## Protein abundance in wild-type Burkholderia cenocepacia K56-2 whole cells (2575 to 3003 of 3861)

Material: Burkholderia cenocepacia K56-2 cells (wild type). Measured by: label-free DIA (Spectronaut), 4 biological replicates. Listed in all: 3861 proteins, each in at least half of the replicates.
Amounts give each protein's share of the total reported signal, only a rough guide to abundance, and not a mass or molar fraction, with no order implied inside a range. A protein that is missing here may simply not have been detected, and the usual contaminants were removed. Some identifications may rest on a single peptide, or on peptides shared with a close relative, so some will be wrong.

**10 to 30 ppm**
- HsdM N-terminal domain protein (443592723)
- LysR substrate binding domain protein (443592782)
- inhibitor of apoptosis-promoting Bax1 (443598140)
- GHKL domain protein (443598196)
- toxin-antitoxin system, antitoxin component, ribbon-helix-helix domain protein (443599267)
- DNA-binding helix-turn-helix protein (443601806)
- DNA-binding helix-turn-helix protein (443602374)
- hypothetical protein BURCENK562V_A2209, partial (443603928)
- general secretory pathway protein E (443604404)
- CoA-transferase family III protein (443604477)
- hypothetical protein BURCENK562V_A2427 (443605150)
- Leucyl/phenylalanyl-tRNA--protein transferase (aat)
- two-component sensor kinase N-terminal domain protein (B4E563)
- 2-oxoacid:ferredoxin/flavodoxin oxidoreductase, gamma subunit (B4E591)
- preprotein translocase, SecY subunit (B4E5E0)
- phosphate regulon sensor kinase PhoR (B4E5G3)
- inorganic anion transporter, SulP family (B4E5N1)
- transcriptional regulator, IclR family, C-terminal domain protein (B4E5T9)
- Intermembrane phospholipid transport system permease protein MlaE (B4E625)
- PAAR domain-containing protein (B4E675)
- DUF4123 domain-containing protein (B4E677)
- PF11745 family protein (B4E678)
- glycosyl hydrolase, family 15 (B4E6E5)
- LysR substrate binding domain protein (B4E6H8)
- cell division protein FtsL (B4E6J9)
- LysR substrate binding domain protein (B4E6P0)
- oxidoreductase, zinc-binding dehydrogenase family protein (B4E6S8)
- protein-(glutamine-N5) methyltransferase, release factor-specific (B4E6U5)
- PF12587 family protein (B4E6V4)
- LysR substrate binding domain protein (B4E6Y3)
- MTA/SAH nucleosidase (B4E716)
- HlyD family secretion protein (B4E719)
- putative lipoprotein (B4E739)
- efflux transporter, outer membrane factor lipoprotein, NodT family (B4E7L6)
- Exported protein (B4E7U6)
- HpcH/HpaI aldolase/citrate lyase family protein (B4E7W8)
- penicillin-binding protein 2, partial (B4E7X1)
- rod shape-determining protein MreC, partial (B4E7X3)
- lipid A biosynthesis (KDO)2-(lauroyl)-lipid IVA acyltransferase (B4E7Z9)
- aldehyde dehydrogenase (NAD) family protein (B4E809)
- putative ParB-like nuclease (B4E841)
- aldehyde dehydrogenase (NAD) family protein (B4E8B7)
- adenosylcobinamide kinase/adenosylcobinamide-phosphate guanylyltransferase (B4E8F0)
- threonine-phosphate decarboxylase (B4E8F2)
- flagellar basal-body rod protein FlgC (B4E8K8)
- transcriptional regulator, HxlR family (B4E8R0)
- PF11159 family protein (B4E8S2)
- ABC transporter, substrate-binding protein, family 3 (B4E8U1)
- KR domain protein (B4E8W3)
- pseudouridylate synthase (B4E8X0)
- periplasmic binding protein and sugar binding domain of the LacI family protein (B4E943)
- glutathione S-transferase, N-terminal domain protein (B4E970)
- siderophore-iron reductase FhuF, partial (B4E991)
- Magnesium chelatase protein (B4E9B0)
- tyrosine recombinase XerD (B4E9H2)
- suppressor of fused protein (B4E9K6)
- PF12091 family protein (B4E9N3)
- acyl-CoA dehydrogenase, C-terminal domain protein (B4E9R7)
- peroxiredoxin, Ohr family (B4E9U7)
- LysR substrate binding domain protein (B4E9U9)
- magnesium and cobalt transport protein CorA (B4E9X4)
- HTH domain protein (B4E9X8)
- carbohydrate kinase, PfkB family (B4E9Y6)
- recombination protein O, C-terminal domain protein (B4EA46)
- macro domain protein (B4EA69)
- cytochrome c oxidase, subunit III (B4EA79)
- DNA-binding helix-turn-helix protein (B4EA97)
- SIS domain protein, partial (B4EAA4)
- polysaccharide deacetylase (B4EAD4)
- asparagine synthase domain protein (B4EAD8)
- molybdopterin-guanine dinucleotide biosynthesis protein A (B4EAJ8)
- sigma factor regulatory protein, FecR/PupR family, partial (B4EAL9)
- CobD/CbiB protein (B4EAN1)
- 2-isopropylmalate synthase (B4EAQ3)
- 3-oxoacyl-(acyl carrier protein) synthase I (B4EAU9)
- Winged helix-turn-helix domain-containing protein (B4EB57)
- DUF927 domain-containing protein (B4EB62)
- Membrane protein (B4EB73)
- iron-sulfur cluster-binding protein (B4EBA2)
- FCD domain protein (B4EBA5)
- LysR substrate binding domain protein (B4EBG3)
- hydroxypyruvate isomerase (B4EBH8)
- acetyltransferase, GNAT family (B4EBJ6)
- putative lipoprotein (B4EBK2)
- long-chain-fatty-acid--CoA ligase (B4EBK7)
- TonB-dependent receptor (B4EBN5)
- exonuclease (B4EBN9)
- TOBE domain protein (B4EBS2)
- Vanillate decarboxylase VdcD protein (B4EBW2)
- site-specific recombinase, phage integrase family (B4EBX9)
- TonB-dependent receptor (B4EBZ1)
- alpha/beta hydrolase family protein (B4EBZ5)
- GHKL domain protein (B4EC19)
- aminotransferase, class IV (B4EC41)
- cytidine and deoxycytidylate deaminase zinc-binding region (B4EC52)
- Uncharacterized protein (B4EC76)
- urease accessory protein UreD (B4ECC4)
- lipopolysaccharide heptosyltransferase I (B4ECD3)
- putative epimerase/dehydratase WbiG (B4ECE2)
- ABC transporter, ATP-binding protein (B4ECK1)
- hopanoid biosynthesis associated protein HpnK (B4ECL4)
- LysR substrate binding domain protein (B4ECR1)
- DNA-binding helix-turn-helix protein (B4ECR5)
- ABC-2 type transporter (B4ECS2)
- DSBA-like thioredoxin domain protein, partial (B4ECV0)
- nucleotidyltransferase domain protein (B4ECV4)
- putative lipoprotein (B4ED22)
- HTH domain protein (B4ED25)
- exodeoxyribonuclease V alpha chain (B4ED34)
- cytochrome o ubiquinol oxidase, subunit I (B4ED66)
- metallo-beta-lactamase domain protein (B4ED87)
- acetyltransferase, GNAT family (B4EDD6)
- type I polyketide synthase WcbR (B4EDD9)
- flagellar hook-associated protein 2 (B4EDI7)
- transcriptional regulator (B4EDS8)
- Membrane protein (B4EDT0)
- 4'-phosphopantetheinyl transferase family protein (B4EDX7)
- S4 domain protein (B4EDZ5)
- TIGR02099 family protein (B4EE01)
- hydrolase, carbon-nitrogen family (B4EE44)
- transcriptional regulator, LysR family (B4EE45)
- toxic anion resistance protein TelA (B4EEL0)
- Membrane protein (B4EEL5)
- ABC transporter, permease protein (B4EEU5)
- pyridoxamine 5'-phosphate oxidase family protein (B4EF16)
- TetR family regulatory protein (B4EF80)
- FR47-like protein (B4EF83)
- YdhG-like domain-containing protein (B4EFA5)
- Exported protein (B4EFE1)
- acetyltransferase, GNAT family (B4EFE2)
- S-adenosylmethionine decarboxylase proenzyme (B4EFF0)
- DJ-1/PfpI family protein (B4EFG7)
- formate dehydrogenase, beta subunit (B4EFM6)
- crossover junction endodeoxyribonuclease RusA (B4EFR6)
- Phage DNA-binding protein (B4EFR7)
- antibiotic biosynthesis monooxygenase (B4EFW0)
- outer membrane protein, OMP85 family, partial (B4EFW9)
- Exported protein (B4EFX4)
- site-specific recombinase, phage integrase family (B4EFZ3)
- transcriptional regulator, TetR family (B4EG00)
- phage-like baseplate assembly protein (B4EG29)
- DUF4123 domain-containing protein (B4EG30)
- PF11681 family protein (B4EG55)
- Hypothetical phage protein (B4EG56)
- oxidoreductase, short chain dehydrogenase/reductase family protein (B4EG82)
- sigma-54 interaction domain protein (B4EGE3)
- 4-hydroxybenzoate 3-monooxygenase (B4EGI1)
- transcriptional regulator, TetR family (B4EGJ9)
- transcriptional regulator, TetR family (B4EGK0)
- transcriptional regulator, TetR family (B4EGK9)
- response regulator receiver domain protein (B4EGN5)
- LysR substrate binding domain protein (B4EGR2)
- DJ-1/PfpI family protein (B4EH31)
- Sel1 repeat protein (B4EH50)
- Exported protein (B4EH57)
- Uncharacterized protein (B4EH74)
- transcriptional regulator, AsnC family (B4EH77)
- acetylpolyamine aminohydrolase (B4EH78)
- MerR DNA-binding domain-containing protein (B4EHD6)
- RNA polymerase sigma factor RpoD (B4EHD8)
- Zinc metalloprotease ZmpB (B4EHF6)
- putative toxin-antitoxin system, toxin component (B4EHP8)
- transcriptional regulator, ArsR family (B4EHR6)
- DNA-binding helix-turn-helix protein (B4EI10)
- LysR substrate binding domain protein (B4EI23)
- PF10933 family protein (B4EI40)
- arsenical resistance protein ArsH (B4EI47)
- UDP-glucose 4-epimerase (B4EI92)
- Cytochrome c (B4EI96)
- acetate kinase (B4EIA5)
- HlyD family secretion protein (B4EIB6)
- response regulator receiver domain protein (B4EIF8)
- LysR substrate binding domain protein (B4EIG9)
- inclusion body protein (B4EIJ0)
- galactosyl transferase GMA12/MNN10 domain protein (B4EIJ3)
- TonB-dependent outer membrane ferric coprogen receptor FitA (B4EIK5)
- S-(hydroxymethyl)glutathione synthase (B4EIL1)
- FMN-binding domain protein (B4EIM0)
- MarR family protein (B4EIP6)
- KR domain protein (B4EIV3)
- epoxide hydrolase N-terminal domain protein (B4EIZ0)
- ChrR cupin-like domain protein (B4EIZ1)
- Membrane protein (B4EJ40)
- 3-dehydroquinate dehydratase, type II (B4EJ55)
- DNA-binding helix-turn-helix protein (B4EJ71)
- class D beta-lactamase Oxa (B4EJB4)
- guanine deaminase (B4EJC3)
- nodulation protein S NodS (B4EJC6)
- transcriptional regulator, DeoR family (B4EJD4)
- copper binding periplasmic protein CusF (B4EJF9)
- transglycosylase (B4EJI0)
- transcriptional regulator, IclR family, C-terminal domain protein (B4EJK7)
- transcriptional regulator, TetR family (B4EJM6)
- 2Fe-2S iron-sulfur cluster-binding domain protein (B4EJP4)
- LysR substrate binding domain protein (B4EJQ3)
- PF04463 family protein (B4EJR6)
- LysR substrate binding domain protein (B4EJS4)
- transcriptional regulator, IclR family, C-terminal domain protein (B4EJU1)
- PF07045 family protein (B4EJY9)
- transcriptional regulator, TetR family (B4EK97)
- beta-lactamase (B4EKC8)
- Hsp90 family protein (B4EKE1)
- glutathione S-transferase, C-terminal domain protein (B4EKF2)
- GroES-like protein (B4EKL0)
- enoyl-CoA hydratase (B4EKM5)
- thioredoxin domain protein (B4EKY7)
- MarR family protein (B4EL09)
- DUF4157 domain-containing protein (B4EL45)
- KR domain protein (B4EL61)
- amidase (B4EL62)
- IacB (B4EL64)
- DUF7661 domain-containing protein (B4ELC7)
- Fis family transcriptional regulator (B4ELD9)
- carbon starvation protein CstA (B4ELE5)
- carboxymuconolactone decarboxylase family protein (B4ELE8)
- Outer membrane usher (B4ELF9)
- histidine utilization repressor (B4ELH2)
- aminotransferase (B4ELI2)
- FCD domain protein (B4ELK2)
- oxidoreductase, zinc-binding dehydrogenase family protein (B4ELN3)
- putative lipoprotein (B4ELQ2)
- ABC transporter, substrate-binding protein, family 5 (B4ELS9)
- ABC transporter, ATP-binding protein (B4ELT2)
- FAD dependent oxidoreductase (B4ELV8)
- BetR domain protein (B4ELW2)
- 4-oxalocrotonate tautomerase family enzyme (B4ELY1)
- diguanylate cyclase (GGDEF) domain protein (B4EM14)
- Exported protein (B4EM25)
- MarR family protein (B4EM33)
- histidine utilization repressor (B4EM58)
- Rieske [2Fe-2S] domain protein (B4EMB6)
- oxidoreductase, 2OG-Fe(II) oxygenase family protein (B4EMC2)
- autoinducer-binding transcriptional regulator BpsR (B4EMD0)
- acyl-homoserine-lactone synthase (B4EMD2)
- Hypothetical phage protein (B4EME7)
- PF04412 family protein (B4EMJ8)
- Transposase (B4EMQ5)
- nucleotide sugar dehydrogenase (B4EMQ8)
- SIS domain protein (B4EMT8)
- acetyltransferase, GNAT family (B4EMV0)
- LysR substrate binding domain protein (B4EMW6)
- calcineurin-like phosphoesterase family protein (B4EMZ5)
- Ion transporter (B4EN01)
- phospholipase D domain protein (B4EN37)
- FCD domain protein (B4ENC6)
- transcriptional regulator, TetR family (B4END0)
- HipA N-terminal domain protein (B4ENI0)
- NmrA-like family protein (B4ENZ9)
- transcriptional regulator, TetR family (B4EP00)
- transcriptional regulator, TetR domain protein (B4EP22)
- methyltransferase CheR, SAM binding domain protein (B4EP26)
- Uncharacterized protein (B4EP41)
- Uncharacterized protein (B4EP71)
- LysR substrate binding domain protein (B4EP88)
- KR domain protein (B4EP95)
- mercury(II) reductase (B4EP96)
- restriction endonuclease (B4EPA6)
- AMP-binding enzyme (B4EPC7)
- RES domain protein (B4EPE5)
- glutathione S-transferase, C-terminal domain protein (B4EPI2)
- zinc-binding alcohol dehydrogenase family protein (B4EPJ5)
- periplasmic binding protein and sugar binding domain of the LacI family protein (B4EPL6)
- succinylglutamate desuccinylase/aspartoacylase family protein (B4EPM6)
- TIGR00725 family protein (B4EPN7)
- receptor family ligand-binding region (B4EPQ7)
- putative lysophospholipase (B4EPR8)
- alpha/beta hydrolase family protein (B4EPU1)
- efflux ABC transporter, permease protein (B4EPY6)
- ketopantoate reductase PanE/ApbA (B4EQ21)
- gram-negative porin (B4EQ24)
- FCD domain protein (B4EQ26)
- MarR family protein (B4EQB6)
- CoA-transferase family III protein (B4EQB9)
- LamB/YcsF family protein (B4EQJ0)
- Uncharacterized protein (B4EQK0)
- Putative membrane protein (BCAL0180)
- Putative exported protein (BCAL0684)
- Putative N-acetylglucosamine-6-phosphate deacetylase (BCAL0778)
- DUF2169 domain-containing protein (BCAL1295)
- Uncharacterized protein (BCAL1298)
- DUF4123 domain-containing protein (BCAL1363)
- Hypothetical phage protein (BCAL1593)
- Uncharacterized protein (BCAL2025)
- Ferritin-like domain-containing protein (BCAL2174)
- TonB family protein (BCAL2291)
- Putative DNA translocase (BCAL2417)
- Putative lipoprotein (BCAL2474)
- Putative DNA polymerase III chi subunit (BCAL2675)
- NAD dependent epimerase/dehydratase family protein (BCAL2699)
- Putative ornithine cyclodeaminase (BCAL3157)
- Putative transport-related membrane protein (BCAL3374)
- FRG domain-containing protein (BCAM0275)
- Putative transcriptional regulator (BCAM0354)
- MarR family regulatory protein (BCAM0795)
- Hybrid two-component system kinase-response regulator protein (BCAM0820)
- Putative chemotaxis-related two component response regulator/histidine kinase (BCAM0825)
- Putative membrane protein (BCAM1261)
- Putative lipoprotein (BCAM1410)
- Putative cytochrome C (BCAM1734)
- Putative haemagglutinin-related autotransporter protein (BCAM2418)
- Putative outer membrane protein A (BCAM2419)
- TetR family regulatory protein (BCAM2548)
- Putative chloramphenicol resistance-related protein (BCAM2634a)
- Putative flavin containing amine oxidase (BCAM2832)
- MarR family regulatory protein/acetyltransferase (BCAS0126)
- Metallo peptidase, family M20 unassigned (BCAS0145)
- Uncharacterized protein (BCAS0660D)
- Immunity MXAN-0049 protein domain-containing protein (BCAS0661B)
- DUF1016 domain-containing protein (BCAS0723)
- LysR family regulatory protein (BCAS0770)
- HTH-type transcriptional regulator BetI (betI)
- Precorrin-3b C17-methyltransferase (cobJ)
- Cytochrome b (petB)
- RecBCD enzyme subunit RecB (recB)
- Crossover junction endodeoxyribonuclease RuvC (ruvC)

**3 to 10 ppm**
- FCD domain protein (443593627)
- CheC-like family protein (443595209)
- Long-chain-fatty-acid--CoA ligase (443597468)
- precorrin-2 C(20)-methyltransferase (443599398)
- DJ-1/PfpI family protein (443600720)
- DNA binding domain protein, excisionase family (443603171)
- putative lysophospholipase (443603460)
- propionate catabolism operon regulatory protein PrpR (443604854)
- Acetoin catabolism regulatory protein (acoR)
- KR domain protein (B4E5T2)
- UDP-N-acetylglucosamine 1-carboxyvinyltransferase (B4E633)
- CDP-alcohol phosphatidyltransferase (B4E6A5)
- cytochrome C (B4E6F5)
- efflux transporter, outer membrane factor lipoprotein, NodT family (B4E6P5)
- bacterial type II secretion system protein N (B4E6P6)
- prepilin-type cleavage/methylation N-terminal domain protein (B4E6Q0)
- serine-type D-Ala-D-Ala carboxypeptidase domain protein (B4E6S4)
- amino acid permease (B4E6U1)
- DUF5594 domain-containing protein (B4E735)
- ATPase of the ABC class domain protein (B4E737)
- general secretion pathway protein C (B4E798)
- LysR substrate binding domain protein (B4E7K5)
- GHKL domain protein (B4E7U4)
- cupin domain protein (B4E8K2)
- branched-chain amino acid ABC transporter, permease protein (B4E8T2)
- pseudouridylate synthase (B4E910)
- cobaltochelatase, CobN subunit (B4E9A9)
- ABC transporter, ATP-binding protein (B4E9P8)
- HD domain protein (B4E9T7)
- CDP-diacylglycerol--glycerol-3-phosphate 3-phosphatidyltransferase (B4EA37)
- SURF1 family protein (B4EA81)
- LysR substrate binding domain protein (B4EAA1)
- outer membrane lipoprotein carrier protein LolA (B4EAV2)
- FCD domain protein (B4EB85)
- 2-polyprenylphenol 6-hydroxylase (B4EBC7)
- PF04367 family protein (B4EBD0)
- acyltransferase (B4EBF2)
- cyclohexyl-isocyanide hydratase (B4EBX4)
- regulatory protein RecX (B4EBY4)
- Uncharacterized protein (B4ECA1)
- LysR substrate binding domain protein (B4ECW0)
- Calcium-binding protein (B4EDP7)
- putative flagellar biosynthesis protein FlhG (B4EE68)
- retinal pigment epithelial membrane protein (B4EEB3)
- TIM-barrel protein, nifR3 family (B4EES2)
- prokaryotic cytochrome b561 (B4EF91)
- N-acetylmuramoyl-L-alanine amidase (B4EFF6)
- FAD dependent oxidoreductase (B4EFG4)
- flagellar hook protein FlgE (B4EFJ6)
- tRNA pseudouridine(38-40) synthase (B4EFJ8)
- Exported phage protein (B4EG63)
- enoyl-CoA hydratase/isomerase family protein (B4EGC3)
- branched-chain amino acid ABC transporter (B4EGH9)
- LysR substrate binding domain protein (B4EGI0)
- thiamine pyrophosphate enzyme, N-terminal TPP binding domain protein (B4EGJ6)
- DNA-binding protein (B4EGZ1)
- histidine phosphatase superfamily (branch 1) (B4EH38)
- cytochrome C (B4EHA2)
- pyridine nucleotide-disulfide oxidoreductase (B4EHH2)
- OmpA family protein (B4EHQ2)
- oligopeptide/dipeptide transporter, C-terminal domain protein (B4EHT2)
- YigZ family protein (B4EHW4)
- X-Pro dipeptidyl-peptidase (S15 family) (B4EHZ5)
- ABC transporter, ATP-binding protein (B4EI00)
- PF10933 family protein (B4EI42)
- response regulator receiver domain protein (B4EIA0)
- Exported protein (B4EIL0)
- heavy metal translocating P-type ATPase (B4EIQ9)
- response regulator receiver domain protein (B4EIR3)
- LysR substrate binding domain protein (B4EIZ5)
- glycosyltransferase, group 1 family protein (B4EJ25)
- LysR substrate binding domain protein (B4EJ38)
- Uncharacterized protein (B4EJF2)
- LysR substrate binding domain protein (B4EKE9)
- PIN domain protein (B4EKN8)
- FCD domain protein (B4EKS1)
- oxidoreductase, aldo/keto reductase family protein (B4EL06)
- alanine racemase, N-terminal domain protein (B4EL14)
- MarR family protein (B4ELC8)
- diaminopimelate epimerase (B4ELE6)
- Exported protein (B4ELG5)
- transcriptional activator protein Irlr (B4ELR5)
- ABC transporter, ATP-binding protein (B4ELT3)
- LysR substrate binding domain protein (B4ELT8)
- OmpA family protein (B4EM80)
- DUF4274 domain-containing protein (B4EM97)
- LysR substrate binding domain protein (B4EMK3)
- LysR substrate binding domain protein (B4EMK8)
- GTP cyclohydrolase FolE2 (B4EN30)
- methyl-accepting chemotaxis protein signaling domain protein (B4EN66)
- LysR substrate binding domain protein (B4ENB1)
- acetyltransferase, GNAT family (B4END5)
- ABC transporter, substrate-binding protein, family 5 (B4END7)
- KR domain protein (B4EPA4)
- peptide-methionine (S)-S-oxide reductase (B4EPB4)
- calcineurin-like phosphoesterase family protein (B4EPD6)
- Lipoprotein (B4EPD7)
- putative gamma-glutamyltransferase (B4EPD9)
- LysR substrate binding domain protein (B4EPG0)
- lysine-arginine-ornithine-binding periplasmic protein (B4EPM7)
- ABC transporter, solute-binding protein (B4EPP1)
- Putative DNA methyltransferase (BCAL0178)
- Uncharacterized protein (BCAL0413)
- Zinc finger CGNR domain-containing protein (BCAL0456)
- Putative transposase (BCAL1125)
- Uncharacterized protein (BCAL1296)
- Putative oxidoreductase (BCAL1726)
- Probable exported hydrolase (BCAL3165)
- DUF4411 family protein (BCAM2274a)
- NifQ protein (BCAS0012)
- Glycolate oxidase iron-sulfur subunit (glcF)
- 5-methyltetrahydropteroyltriglutamate--homocysteine methyltransferase (metE)
- Probable nicotinate-nucleotide adenylyltransferase (nadD)
- Sigma-E factor negative regulatory protein 1 (rseA1)